**Propionylcholine**

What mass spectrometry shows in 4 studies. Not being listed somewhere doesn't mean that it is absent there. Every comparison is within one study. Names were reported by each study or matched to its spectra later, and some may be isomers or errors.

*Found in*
• neutrophils (Homo sapiens)  1 study
• lymphoblastoid cells (Homo sapiens)  1 study
• liver (Mus musculus)  1 study
• adult female worms (Schistosoma mansoni)  1 study

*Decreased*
• liver of adult male C57BL/6 mice; high-fat diet vs chow diet: 3.4x (n=4)